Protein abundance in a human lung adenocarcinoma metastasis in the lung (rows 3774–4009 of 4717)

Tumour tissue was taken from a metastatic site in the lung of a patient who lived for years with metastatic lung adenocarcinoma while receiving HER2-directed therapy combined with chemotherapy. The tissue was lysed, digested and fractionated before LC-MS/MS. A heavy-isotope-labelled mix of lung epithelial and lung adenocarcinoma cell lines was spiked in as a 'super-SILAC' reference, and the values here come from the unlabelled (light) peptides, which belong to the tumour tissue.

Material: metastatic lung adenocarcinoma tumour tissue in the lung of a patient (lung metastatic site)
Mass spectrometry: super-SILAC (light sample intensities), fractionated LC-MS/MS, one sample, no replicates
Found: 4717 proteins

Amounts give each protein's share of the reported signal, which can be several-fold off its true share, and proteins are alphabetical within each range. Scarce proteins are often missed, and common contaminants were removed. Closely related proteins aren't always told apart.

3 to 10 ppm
AARSD1 (Alanyl-tRNA editing protein Aarsd1); ARRB2 (Beta-arrestin-2); ASAP2 (Arf-GAP with SH3 domain, ANK repeat and PH domain-containing protein 2); ATAD2 (ATPase family AAA domain-containing protein 2); BCS1L (Mitochondrial chaperone BCS1); CBR4 (3-oxoacyl-[acyl-carrier-protein] reductase); CHMP3 (Charged multivesicular body protein 3); CLIC3 (Chloride intracellular channel protein 3); CMSS1 (Protein CMSS1); FOXRED1 (FAD-dependent oxidoreductase domain-containing protein 1); GATD1 (Glutamine amidotransferase-like class 1 domain-containing protein 1); IPO11 (Importin-11); JAGN1 (Protein jagunal homolog 1); KIFC1 (Kinesin-like protein KIFC1); LTBP2 (Latent-transforming growth factor beta-binding protein 2); MCM3AP (Germinal-center associated nuclear protein).
MPZL1 (Myelin protein zero-like protein 1); MYD88 (Myeloid differentiation primary response protein MyD88); NDUFB7 (NADH dehydrogenase [ubiquinone] 1 beta subcomplex subunit 7); NOTCH2 (Neurogenic locus notch homolog protein 2); NUMBL (Numb-like protein); PARN (Poly(A)-specific ribonuclease PARN); PDE4DIP (Myomegalin); PIGS (GPI-anchor transamidase component PIGS); POLR1A (DNA-directed RNA polymerase I subunit RPA1); PRPS1 (Ribose-phosphate pyrophosphokinase 1); RAB25 (Ras-related protein Rab-25); RCE1 (CAAX prenyl protease 2); RIOX2 (Ribosomal oxygenase 2); RRAGA/RRAGB (Ras-related GTP-binding protein A); RRAGC/RRAGD (Ras-related GTP-binding protein C); SLC39A11 (Zinc transporter ZIP11).
TRADD (Tumor necrosis factor receptor type 1-associated DEATH domain protein); UNK/UNKL (RING finger protein unkempt homolog); VASN (Vasorin); XP_005249870; YTHDC1 (YTH domain-containing protein 1); ZBTB8OS (Protein archease).

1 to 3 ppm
AARS2 (Alanine--tRNA ligase, mitochondrial); ABCB7 (Iron-sulfur clusters transporter ABCB7, mitochondrial); ABCB8 (Mitochondrial potassium channel ATP-binding subunit); ABCC1 (Multidrug resistance-associated protein 1); ABI2 (Abl interactor 2); ADAM15 (Disintegrin and metalloproteinase domain-containing protein 15); AFG2A (ATPase family gene 2 protein homolog A); AKT2 (RAC-beta serine/threonine-protein kinase); ANKMY2 (Ankyrin repeat and MYND domain-containing protein 2); ANO6 (Anoctamin-6); AP4E1 (AP-4 complex subunit epsilon-1); APPL2 (DCC-interacting protein 13-beta).
ARGLU1 (Arginine and glutamate-rich protein 1); ARHGAP45 (Rho GTPase-activating protein 45); ARHGEF12 (Rho guanine nucleotide exchange factor 12); ARL8A (ADP-ribosylation factor-like protein 8A); ATG2A (Autophagy-related protein 2 homolog A); BACC1 (BPTF-associated chromatin complex component 1); BCKDK (Branched-chain alpha-ketoacid dehydrogenase kinase); C6 (Complement component C6); C8G (Complement component C8 gamma chain); C8orf33 (UPF0488 protein C8orf33); C9orf78 (Splicing factor C9orf78); CALB2 (Calretinin).
CBL (E3 ubiquitin-protein ligase CBL); CCDC134 (Coiled-coil domain-containing protein 134); CCDC43 (Coiled-coil domain-containing protein 43); CD36 (Platelet glycoprotein 4); CEP170B (Centrosomal protein of 170 kDa protein B); CHAF1B (Chromatin assembly factor 1 subunit B); CIT (Citron Rho-interacting kinase); CLDN3 (Claudin-3); CNN1 (Calponin-1); CNOT7 (CCR4-NOT transcription complex subunit 7); CTU2 (Cytoplasmic tRNA 2-thiolation protein 2); CWC27 (Spliceosome-associated protein CWC27 homolog).
CYTH1 (Cytohesin-1); DCAF11 (DDB1- and CUL4-associated factor 11); DCBLD2 (Discoidin, CUB and LCCL domain-containing protein 2); DDX52 (Probable ATP-dependent RNA helicase DDX52); DDX56 (Probable ATP-dependent RNA helicase DDX56); DGAT1 (Diacylglycerol O-acyltransferase 1); DIP2B (Disco-interacting protein 2 homolog B); DNAJC5 (DnaJ homolog subfamily C member 5); DOCK5 (Dedicator of cytokinesis protein 5); DPY19L1 (Protein C-mannosyl-transferase DPY19L1); DUS3L (tRNA-dihydrouridine(47) synthase [NAD(P)(+)]-like); EHMT2 (Histone-lysine N-methyltransferase EHMT2).
ELF1 (ETS-related transcription factor Elf-1); EP300/CREBBP (Histone acetyltransferase p300); EPG5 (Ectopic P granules protein 5 homolog); ERAP2 (Endoplasmic reticulum aminopeptidase 2); EXOSC6 (Exosome complex component MTR3); FBXO7 (F-box only protein 7); FHL3 (Four and a half LIM domains protein 3); FKBP7 (Peptidyl-prolyl cis-trans isomerase FKBP7); FNBP1 (Formin-binding protein 1); GALK2 (N-acetylgalactosamine kinase); GATAD2A (Transcriptional repressor p66-alpha); GHDC (GH3 domain-containing protein).
GIMAP4 (GTPase IMAP family member 4); GMIP (GEM-interacting protein); GPR89A (Golgi pH regulator A); GPX8 (Probable glutathione peroxidase 8); GSK3A (Glycogen synthase kinase-3 alpha); HELZ2 (3'-5' exoribonuclease HELZ2); HOMER3 (Homer protein homolog 3); HS2ST1 (Heparan sulfate 2-O-sulfotransferase 1); IMPA2 (Inositol monophosphatase 2); INTS14 (Integrator complex subunit 14); IRF2BP1 (Interferon regulatory factor 2-binding protein 1); KAT7 (Histone acetyltransferase KAT7).
KIF3B (Kinesin-like protein KIF3B); KLC4 (Kinesin light chain 4); KNOP1 (Lysine-rich nucleolar protein 1); LAMA2 (Laminin subunit alpha-2); LCMT1 (Leucine carboxyl methyltransferase 1); LMAN2L (VIP36-like protein); LONP2 (Lon protease homolog 2, peroxisomal); LOXL2 (Lysyl oxidase homolog 2); LSM12 (Protein LSM12); MACROH2A2 (Core histone macro-H2A.2); MAN1A2 (Mannosyl-oligosaccharide 1,2-alpha-mannosidase IB); MAP2K3 (Dual specificity mitogen-activated protein kinase kinase 3).
MAP4K5 (Mitogen-activated protein kinase kinase kinase kinase 5); MARS2 (Methionine--tRNA ligase, mitochondrial); MCAT (Malonyl-CoA-acyl carrier protein transacylase, mitochondrial); MCU (Calcium uniporter protein, mitochondrial); MED15 (Mediator of RNA polymerase II transcription subunit 15); MED20 (Mediator of RNA polymerase II transcription subunit 20); MFN2 (Mitofusin-2); MICAL3 ([F-actin]-monooxygenase MICAL3); MIDEAS (Mitotic deacetylase-associated SANT domain protein); MKLN1 (Muskelin); MLPH (Melanophilin); MOCS2 (Molybdopterin synthase catalytic subunit).
MPHOSPH10 (U3 small nucleolar ribonucleoprotein protein MPP10); MPP1 (55 kDa erythrocyte membrane protein); MRPL23 (Large ribosomal subunit protein uL23m); MRRF (Ribosome-recycling factor, mitochondrial); MTOR (Serine/threonine-protein kinase mTOR); MYL6B (Myosin light chain 6B); MZT1 (Mitotic-spindle organizing protein 1); NDC1 (Nucleoporin NDC1); NECAP2 (Adaptin ear-binding coat-associated protein 2); NELFCD (Negative elongation factor C/D); NEXN (Nexilin); NF2 (Merlin).
NFIB (Nuclear factor 1 B-type); NFYB (Nuclear transcription factor Y subunit beta); NKRF (NF-kappa-B-repressing factor); NOP53 (Ribosome biogenesis protein NOP53); NSUN5 (28S rRNA (cytosine-C(5))-methyltransferase); NUDT19 (Acyl-coenzyme A diphosphatase NUDT19); NUP42 (Nucleoporin NUP42); NXN (Nucleoredoxin); OAS1 (2'-5'-oligoadenylate synthase 1); OGA (Protein O-GlcNAcase); OGFOD1 (Prolyl 3-hydroxylase OGFOD1); OPTN (Optineurin).
PALMD (Palmdelphin); PCF11 (Pre-mRNA cleavage complex 2 protein Pcf11); PDLIM4 (PDZ and LIM domain protein 4); PFKFB3 (6-phosphofructo-2-kinase/fructose-2,6-bisphosphatase 3); PIGT (GPI-anchor transamidase component PIGT); PLAU (Urokinase-type plasminogen activator); PLAUR (Urokinase plasminogen activator surface receptor); POLR1E (DNA-directed RNA polymerase I subunit RPA49); POLR2D (DNA-directed RNA polymerase II subunit RPB4); PPIL2 (RING-type E3 ubiquitin-protein ligase PPIL2); PPIL3 (Peptidyl-prolyl cis-trans isomerase-like 3); PPP1R14B (Protein phosphatase 1 regulatory subunit 14B).
PRKACB (cAMP-dependent protein kinase catalytic subunit beta); PRKD2 (Serine/threonine-protein kinase D2); PRRC2B (Protein PRRC2B); PTGR2 (Prostaglandin reductase 2); PTGR3 (Prostaglandin reductase 3); RAB24 (Ras-related protein Rab-24); RAB4A (Ras-related protein Rab-4A); RAF1 (RAF proto-oncogene serine/threonine-protein kinase); RANBP9 (Ran-binding protein 9); RB1 (Retinoblastoma-associated protein); RBM12B (RNA-binding protein 12B); RBM5 (RNA-binding protein 5).
RNASEH2A (Ribonuclease H2 subunit A); RNF113A (E3 ubiquitin-protein ligase RNF113A); RPP40 (Ribonuclease P protein subunit p40); RRP1B (Ribosomal RNA processing protein 1 homolog B); RTN4IP1 (NAD(P)H oxidoreductase RTN4IP1, mitochondrial); RUFY3 (Protein RUFY3); SCAF11 (Protein SCAF11); SCIN (Scinderin); SETD7 (Histone-lysine N-methyltransferase SETD7); SHCBP1 (SHC SH2 domain-binding protein 1); SHOC2 (Leucine-rich repeat protein SHOC-2); SIRT5 (NAD-dependent protein deacylase sirtuin-5, mitochondrial).
SLC26A2 (Sulfate transporter); SLC27A2 (Long-chain fatty acid transport protein 2); SLC38A10 (Solute carrier family 38 member 10); SMYD3 (Histone-lysine N-methyltransferase SMYD3); SNX18 (Sorting nexin-18); SOD3 (Extracellular superoxide dismutase [Cu-Zn]); SORL1 (Sortilin-related receptor); SPTA1 (Spectrin alpha chain, erythrocytic 1); SSU72 (RNA polymerase II subunit A C-terminal domain phosphatase SSU72); STAT5B (Signal transducer and activator of transcription 5B); STK10 (Serine/threonine-protein kinase 10); STX6 (Syntaxin-6).
TATDN1 (Deoxyribonuclease TATDN1); TEFM (Transcription elongation factor, mitochondrial); THEMIS2 (Protein THEMIS2); THOC1 (THO complex subunit 1); THTPA (Thiamine-triphosphatase); TMF1 (TATA element modulatory factor); TNPO2 (Transportin-2); TRIM32 (E3 ubiquitin-protein ligase TRIM32); TSEN34 (tRNA-splicing endonuclease subunit Sen34); TSKU (Tsukushi); TXNL4A (Thioredoxin-like protein 4A); UBE2G1 (Ubiquitin-conjugating enzyme E2 G1).
UBE2Q1 (Ubiquitin-conjugating enzyme E2 Q1); USP11 (Ubiquitin carboxyl-terminal hydrolase 11); UTP3 (Something about silencing protein 10); UXT (Protein UXT); VIPAS39 (Spermatogenesis-defective protein 39 homolog); VPS26B (Vacuolar protein sorting-associated protein 26B); WDR33 (pre-mRNA 3' end processing protein WDR33); WDR6 (tRNA (34-2'-O)-methyltransferase regulator WDR6); XAB2 (Pre-mRNA-splicing factor SYF1); XDH (Xanthine dehydrogenase/oxidase); XP_005258429; XP_005271054.
XP_006716521; XRCC4 (DNA repair protein XRCC4); YIPF6 (Protein YIPF6); YRDC (Threonylcarbamoyl-AMP synthase); ZFPL1 (Zinc finger protein-like 1); ZNF468/ZNF813 (Zinc finger protein 468).